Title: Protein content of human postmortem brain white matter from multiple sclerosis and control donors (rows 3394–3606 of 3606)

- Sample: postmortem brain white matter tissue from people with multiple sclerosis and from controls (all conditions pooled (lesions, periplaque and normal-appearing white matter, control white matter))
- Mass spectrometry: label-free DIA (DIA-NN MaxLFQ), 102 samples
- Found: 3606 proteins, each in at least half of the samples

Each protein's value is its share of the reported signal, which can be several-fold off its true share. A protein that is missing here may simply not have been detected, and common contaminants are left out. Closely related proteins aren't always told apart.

gene name	accession	description	abundance (ppm)	seen in
NUP43	Q8NFH3	Nucleoporin Nup43	6.8	68/102
CPNE4	Q96A23	Copine-4	6.8	90/102
CLCC1	Q96S66	Chloride channel CLIC-like protein 1	6.7	102/102
TNPO3	Q9Y5L0	Transportin-3	6.7	99/102
YLPM1	P49750	YLP motif-containing protein 1	6.7	101/102
REPS1	Q96D71	RalBP1-associated Eps domain-containing protein 1	6.7	101/102
TRIO	O75962	Triple functional domain protein	6.7	99/102
RMND1	Q9NWS8	Required for meiotic nuclear division protein 1 homolog	6.7	100/102
SLC2A13	Q96QE2	Proton myo-inositol cotransporter	6.7	91/102
PDE4B	Q07343	3',5'-cyclic-AMP phosphodiesterase 4B	6.7	95/102
CNPY3	Q9BT09	Protein canopy homolog 3	6.6	99/102
SACS	Q9NZJ4	Sacsin	6.6	76/102
HMBS	P08397	Porphobilinogen deaminase	6.6	95/102
CLCN6	P51797	H(+)/Cl(-) exchange transporter 6	6.6	102/102
RBM4	Q9BWF3	RNA-binding protein 4	6.6	102/102
MT1F	P04733	Metallothionein-1F	6.6	102/102
BORCS5	Q969J3	BLOC-1-related complex subunit 5	6.6	86/102
ADCY2	Q08462	Adenylate cyclase type 2	6.6	92/102
ARIH1	Q9Y4X5	E3 ubiquitin-protein ligase ARIH1	6.6	101/102
RDH13	Q8NBN7	Retinol dehydrogenase 13	6.5	100/102
USP4	Q13107	Ubiquitin carboxyl-terminal hydrolase 4	6.5	96/102
MCU	Q8NE86	Calcium uniporter protein, mitochondrial	6.5	63/102
EGLN1	Q9GZT9	Egl nine homolog 1	6.4	97/102
BTBD8	Q5XKL5	BTB/POZ domain-containing protein 8	6.4	102/102
TOMM22	Q9NS69	Mitochondrial import receptor subunit TOM22 homolog	6.4	102/102
TMED8	Q6PL24	Protein TMED8	6.4	102/102
MGMT	P16455	Methylated-DNA--protein-cysteine methyltransferase	6.3	99/102
EVL	Q9UI08	Ena/VASP-like protein	6.2	87/102
CD163	Q86VB7	Scavenger receptor cysteine-rich type 1 protein M130	6.2	60/102
DPP9	Q86TI2	Dipeptidyl peptidase 9	6.2	101/102
MIOS	Q9NXC5	GATOR2 complex protein MIOS	6.2	92/102
CRACDL	Q6NV74	CRACD-like protein	6.2	71/102
SMOC1	Q9H4F8	SPARC-related modular calcium-binding protein 1	6.1	93/102
MYO1F	O00160	Unconventional myosin-If	6.1	94/102
FGD4	Q96M96	FYVE, RhoGEF and PH domain-containing protein 4	6.1	85/102
SOWAHB	A6NEL2	Ankyrin repeat domain-containing protein SOWAHB	6.1	101/102
LDB3	O75112	LIM domain-binding protein 3	6.1	57/102
MTMR12	Q9C0I1	Myotubularin-related protein 12	6.1	66/102
NUP98	P52948	Nuclear pore complex protein Nup98-Nup96	6.1	96/102
NDUFAF4	Q9P032	NADH dehydrogenase [ubiquinone] 1 alpha subcomplex assembly factor 4	6	86/102
PARP10	Q53GL7	Protein mono-ADP-ribosyltransferase PARP10	6	86/102
GRK6	P43250	G protein-coupled receptor kinase 6	6	72/102
SETD3	Q86TU7	Actin-histidine N-methyltransferase	6	82/102
SASH1	O94885	SAM and SH3 domain-containing protein 1	5.9	96/102
FAM169A	Q9Y6X4	Soluble lamin-associated protein of 75 kDa	5.9	91/102
ARAP1	Q96P48	Arf-GAP with Rho-GAP domain, ANK repeat and PH domain-containing protein 1	5.9	95/102
PHF5A	Q7RTV0	PHD finger-like domain-containing protein 5A	5.9	100/102
SMG9	Q9H0W8	Nonsense-mediated mRNA decay factor SMG9	5.9	80/102
ABCC4	O15439	ATP-binding cassette sub-family C member 4	5.8	98/102
ARL1	P40616	ADP-ribosylation factor-like protein 1	5.8	59/102
BAIAP3	O94812	BAI1-associated protein 3	5.8	58/102
SORBS3	O60504	Vinexin	5.8	58/102
RASA4B/RASA4	C9J798	Ras GTPase-activating protein 4B	5.8	81/102
PARP4	Q9UKK3	Protein mono-ADP-ribosyltransferase PARP4	5.7	61/102
USP24	Q9UPU5	Ubiquitin carboxyl-terminal hydrolase 24	5.7	99/102
STARD13	Q9Y3M8	StAR-related lipid transfer protein 13	5.7	53/102
SCG2	P13521	Secretogranin-2	5.6	55/102
GLB1	P16278	Beta-galactosidase	5.6	86/102
ATXN2L	Q8WWM7	Ataxin-2-like protein	5.6	101/102
HARS2	P49590	Histidine--tRNA ligase, mitochondrial	5.5	102/102
SRPRB	Q9Y5M8	Signal recognition particle receptor subunit beta	5.5	92/102
CNK3/IPCEF1	G9CGD6	CNK3/IPCEF1 fusion protein	5.4	60/102
SGCD	Q92629	Delta-sarcoglycan	5.4	89/102
SH2D5	Q6ZV89	SH2 domain-containing protein 5	5.3	80/102
LPAR1	Q92633	Lysophosphatidic acid receptor 1	5.3	95/102
MICALL1	Q8N3F8	MICAL-like protein 1	5.3	99/102
LSM14A	Q8ND56	Protein LSM14 homolog A	5.3	82/102
TRIP12	Q14669	E3 ubiquitin-protein ligase TRIP12	5.3	93/102
DENR	O43583	Density-regulated protein	5.3	102/102
MAP3K20	Q9NYL2	Mitogen-activated protein kinase kinase kinase 20	5.2	59/102
RGS10	O43665	Regulator of G-protein signaling 10	5.2	99/102
MTMR6	Q9Y217	Phosphatidylinositol-3,5-bisphosphate 3-phosphatase MTMR6	5.2	80/102
ANKS1B	Q7Z6G8	Ankyrin repeat and sterile alpha motif domain-containing protein 1B	5.2	73/102
NT5DC3	Q86UY8	5'-nucleotidase domain-containing protein 3	5.2	56/102
GRIA3	P42263	Glutamate receptor 3	5.2	51/102
ATP2C1	P98194	Calcium-transporting ATPase type 2C member 1	5.2	96/102
ACSF3	Q4G176	Malonate--CoA ligase ACSF3, mitochondrial	5.1	74/102
FRRS1L	Q9P0K9	DOMON domain-containing protein FRRS1L	5.1	79/102
CCDC47	Q96A33	PAT complex subunit CCDC47	5.1	88/102
SSU72	Q9NP77	RNA polymerase II subunit A C-terminal domain phosphatase SSU72	5	93/102
VPS26C	O14972	Vacuolar protein sorting-associated protein 26C	5	102/102
TUBGCP2	Q9BSJ2	Gamma-tubulin complex component 2	4.9	96/102
NUMB	P49757	Protein numb homolog	4.9	86/102
EPB41L5	Q9HCM4	Band 4.1-like protein 5	4.9	102/102
SLC6A11	P48066	Sodium- and chloride-dependent GABA transporter 3	4.9	64/102
CCAR1	Q8IX12	Cell division cycle and apoptosis regulator protein 1	4.9	98/102
GOPC	Q9HD26	Golgi-associated PDZ and coiled-coil motif-containing protein	4.9	90/102
S100A9	P06702	Protein S100-A9	4.8	52/102
ARL15	Q9NXU5	ADP-ribosylation factor-like protein 15	4.8	55/102
CAMSAP3	Q9P1Y5	Calmodulin-regulated spectrin-associated protein 3	4.8	83/102
NGEF	Q8N5V2	Ephexin-1	4.8	63/102
DLGAP1	O14490	Disks large-associated protein 1	4.7	79/102
ALPL	P05186	Alkaline phosphatase, tissue-nonspecific isozyme	4.7	63/102
PTGR3	Q8N4Q0	Prostaglandin reductase 3	4.5	62/102
SPTA1	P02549	Spectrin alpha chain, erythrocytic 1	4.5	80/102
PCSK1	P29120	Neuroendocrine convertase 1	4.5	72/102
NARS2	Q96I59	Asparaginyl-tRNA synthetase	4.5	64/102
CHGA	P10645	Chromogranin-A	4.5	61/102
C1S	P09871	Complement C1s subcomponent	4.5	63/102
KIAA1217	Q5T5P2	Sickle tail protein homolog	4.5	81/102
MON2	Q7Z3U7	Protein MON2 homolog	4.4	90/102
ATRN	O75882	Attractin	4.3	89/102
OLFM1	Q99784	Noelin	4.3	88/102
STX18	Q9P2W9	Syntaxin-18	4.3	85/102
NLGN2	Q8NFZ4	Neuroligin-2	4.3	102/102
CXADR	P78310	Coxsackievirus and adenovirus receptor	4.3	58/102
CLPB	Q9H078	Mitochondrial disaggregase	4.2	58/102
IL16	Q14005	Pro-interleukin-16	4.2	52/102
ARHGEF1	Q92888	Rho guanine nucleotide exchange factor 1	4.2	61/102
AEBP1	Q8IUX7	Adipocyte enhancer-binding protein 1	4.2	51/102
PRR18	Q8N4B5	Proline-rich protein 18	4.2	64/102
SYNRG	Q9UMZ2	Synergin gamma	4.2	86/102
TGFB1I1	O43294	Transforming growth factor beta-1-induced transcript 1 protein	4.2	87/102
NXN	Q6DKJ4	Nucleoredoxin	4.2	76/102
ARHGAP39	Q9C0H5	Rho GTPase-activating protein 39	4.1	56/102
PPP6R1	Q9UPN7	Serine/threonine-protein phosphatase 6 regulatory subunit 1	4.1	92/102
RCC2	Q9P258	Protein RCC2	4	82/102
GBA2	Q9HCG7	Non-lysosomal glucosylceramidase	3.9	63/102
SLC7A11	Q9UPY5	Cystine/glutamate transporter	3.8	92/102
NUP205	Q92621	Nuclear pore complex protein Nup205	3.7	95/102
NIBAN1	Q9BZQ8	Protein Niban 1	3.7	56/102
GOLPH3	Q9H4A6	Golgi phosphoprotein 3	3.7	57/102
STX6	O43752	Syntaxin-6	3.7	71/102
TBL2	Q9Y4P3	Transducin beta-like protein 2	3.7	64/102
DMXL1	Q9Y485	DmX-like protein 1	3.7	92/102
SHROOM1	Q2M3G4	Protein Shroom1	3.7	75/102
MYO9B	Q13459	Unconventional myosin-IXb	3.6	66/102
RNF31	Q96EP0	E3 ubiquitin-protein ligase RNF31	3.6	81/102
KCNN2/KCNN3	Q9H2S1	Small conductance calcium-activated potassium channel protein 2	3.6	83/102
ERLEC1	Q96DZ1	Endoplasmic reticulum lectin 1	3.6	91/102
PPTC7	Q8NI37	Protein phosphatase PTC7 homolog	3.5	79/102
ARHGAP25	P42331	Rho GTPase-activating protein 25	3.5	66/102
FAM114A1	Q8IWE2	Protein NOXP20	3.5	57/102
VPS37A	Q8NEZ2	Vacuolar protein sorting-associated protein 37A	3.5	97/102
STXBP2	Q15833	Syntaxin-binding protein 2	3.4	53/102
YARS2	Q9Y2Z4	Tyrosine--tRNA ligase, mitochondrial	3.4	59/102
SPATA20	Q8TB22	Spermatogenesis-associated protein 20	3.4	72/102
DCPS	Q96C86	m7GpppX diphosphatase	3.4	86/102
TMEM35A	Q53FP2	Novel acetylcholine receptor chaperone	3.3	51/102
SMPD3	Q9NY59	Sphingomyelin phosphodiesterase 3	3.3	68/102
ACE	P12821	Angiotensin-converting enzyme	3.3	51/102
SLC4A3	P48751	Anion exchange protein 3	3.3	79/102
PPFIBP2	Q8ND30	Liprin-beta-2	3.3	78/102
NRXN1	Q9ULB1	Neurexin-1	3.3	54/102
DNAJC13	O75165	DnaJ homolog subfamily C member 13	3.2	96/102
TIMM29	Q9BSF4	Mitochondrial import inner membrane translocase subunit Tim29	3.2	65/102
NPDC1	Q9NQX5	Neural proliferation differentiation and control protein 1	3.2	78/102
RGS12	O14924	Regulator of G-protein signaling 12	3.1	52/102
NPTX1	Q15818	Neuronal pentraxin-1	3.1	54/102
DNAAF5	Q86Y56	Dynein axonemal assembly factor 5	3.1	85/102
PCP4L1	A6NKN8	Purkinje cell protein 4-like protein 1	3.1	99/102
ZFR	Q96KR1	Zinc finger RNA-binding protein	3	100/102
KCMF1	Q9P0J7	E3 ubiquitin-protein ligase KCMF1	3	71/102
VPS50	Q96JG6	Syndetin	3	75/102
STK32C	Q86UX6	Serine/threonine-protein kinase 32C	3	66/102
BCL2L13	Q9BXK5	Bcl-2-like protein 13	3	74/102
ASNS	P08243	Asparagine synthetase [glutamine-hydrolyzing]	3	88/102
ADCY9	O60503	Adenylate cyclase type 9	2.9	52/102
GAD2	Q05329	Glutamate decarboxylase 2	2.9	53/102
IRAK1	P51617	Interleukin-1 receptor-associated kinase 1	2.9	74/102
FTO	Q9C0B1	Alpha-ketoglutarate-dependent dioxygenase FTO	2.8	64/102
EPB42	P16452	Protein 4.2	2.8	59/102
CPNE7	Q9UBL6	Copine-7	2.8	56/102
JAKMIP2	Q96AA8	Janus kinase and microtubule-interacting protein 2	2.8	70/102
KIAA1671	Q9BY89	Uncharacterized protein KIAA1671	2.6	76/102
NUP85	Q9BW27	Nuclear pore complex protein Nup85	2.6	90/102
CGNL1	Q0VF96	Cingulin-like protein 1	2.6	62/102
POLDIP3	Q9BY77	Polymerase delta-interacting protein 3	2.5	88/102
TMT1B	Q6UX53	Thiol S-methyltransferase TMT1B	2.5	53/102
HERC4	Q5GLZ8	Probable E3 ubiquitin-protein ligase HERC4	2.5	86/102
FGGY	Q96C11	FGGY carbohydrate kinase domain-containing protein	2.5	55/102
IGLV3-9	A0A075B6K5	Immunoglobulin lambda variable 3-9	2.5	58/102
TSC1	Q92574	Hamartin	2.5	99/102
SF3A1	Q15459	Splicing factor 3A subunit 1	2.4	84/102
EFNB1	P98172	Ephrin-B1	2.4	54/102
PIK3CB	P42338	Phosphatidylinositol 4,5-bisphosphate 3-kinase catalytic subunit beta isoform	2.4	81/102
SORBS2	O94875	Sorbin and SH3 domain-containing protein 2	2.4	62/102
EVI5L	Q96CN4	EVI5-like protein	2.4	63/102
EPHB6	O15197	Ephrin type-B receptor 6	2.4	62/102
ATG16L1	Q676U5	Autophagy-related protein 16-1	2.4	67/102
IGKV6-21	A0A0C4DH24	Immunoglobulin kappa variable 6-21	2.3	56/102
GAS2L1	Q99501	GAS2-like protein 1	2.3	99/102
HYCC2	Q8IXS8	Hyccin 2	2.3	59/102
BUD31	P41223	Protein BUD31 homolog	2.3	74/102
SLC39A12	Q504Y0	Zinc transporter ZIP12	2.3	80/102
C4BPA	P04003	C4b-binding protein alpha chain	2.3	55/102
SAE1	Q9UBE0	SUMO-activating enzyme subunit 1	2.3	81/102
PVR	P15151	Poliovirus receptor	2.2	53/102
TBC1D7	Q9P0N9	TBC1 domain family member 7	2.2	92/102
NEDD4L	Q96PU5	E3 ubiquitin-protein ligase NEDD4-like	2.2	79/102
ASB6	Q9NWX5	Ankyrin repeat and SOCS box protein 6	2.2	67/102
PREB	Q9HCU5	Guanine nucleotide-exchange factor SEC12	2.1	71/102
RBFOX1	Q9NWB1	RNA binding protein fox-1 homolog 1	2.1	77/102
SLC48A1	Q6P1K1	Heme transporter HRG1	2	66/102
PKIA	P61925	cAMP-dependent protein kinase inhibitor alpha	2	102/102
ATCAY	Q86WG3	Caytaxin	2	68/102
SGK2	Q9HBY8	Serine/threonine-protein kinase Sgk2	1.9	57/102
METAP1	P53582	Methionine aminopeptidase 1	1.9	95/102
PPIP5K2	O43314	Inositol hexakisphosphate and diphosphoinositol-pentakisphosphate kinase 2	1.8	64/102
TGOLN2	O43493	Trans-Golgi network integral membrane protein 2	1.8	66/102
SERPIND1	P05546	Heparin cofactor 2	1.7	84/102
PPP1R9B	Q96SB3	Neurabin-2	1.6	62/102
LPCAT2	Q7L5N7	Lysophosphatidylcholine acyltransferase 2	1.6	57/102
APBA2	Q99767	Amyloid-beta A4 precursor protein-binding family A member 2	1.5	53/102
SIPA1L1	O43166	Signal-induced proliferation-associated 1-like protein 1	1.4	89/102
ZYG11B	Q9C0D3	Protein zyg-11 homolog B	1.4	89/102
TRIM9	Q9C026	E3 ubiquitin-protein ligase TRIM9	1.3	77/102
MRPL38	Q96DV4	Large ribosomal subunit protein mL38	1.3	87/102
UNC93B1	Q9H1C4	Protein unc-93 homolog B1	1.3	57/102
SNAP47	Q5SQN1	Synaptosomal-associated protein 47	1	63/102
HRG	P04196	Histidine-rich glycoprotein	1	54/102
SEMA4D	Q92854	Semaphorin-4D	0.71	62/102
SPRYD7	Q5W111	SPRY domain-containing protein 7	0.51	65/102